Ttc28 (Tetratricopeptide repeat domain 28), Rattus norvegicus

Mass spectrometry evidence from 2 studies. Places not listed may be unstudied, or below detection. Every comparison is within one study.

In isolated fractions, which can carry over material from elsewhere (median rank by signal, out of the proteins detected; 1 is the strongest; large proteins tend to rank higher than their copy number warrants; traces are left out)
  L6 myoblasts, membranes | rank 1300 of 6200 (1 study)

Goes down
  1 day of differentiation vs undifferentiated myoblasts, in membrane-enriched fraction of rat L6 myoblast cell line differentiated into myotubes: 1.5x (n=3)
  3 days of differentiation vs undifferentiated myoblasts, in membrane-enriched fraction of rat L6 myoblast cell line differentiated into myotubes: 1.6x (n=3)
  7-day myotubes vs undifferentiated myoblasts, in membrane-enriched fraction of rat L6 myoblast cell line differentiated into myotubes: 1.8x (n=3)

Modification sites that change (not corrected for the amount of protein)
  S1262 phosphorylation (D3ZXP1): aripiprazole vs untreated, in differentiated rat L6 myotubes: 1.9x higher (n=4)
  S1986 and/or S1990 phosphorylation (D3ZXP1): hyperosmotic stress vs untreated, in differentiated rat L6 myotubes: 1.6x higher (n=3)
  S2127 phosphorylation (D3ZXP1): hyperosmotic stress vs untreated, in differentiated rat L6 myotubes: 2.5x higher (n=3)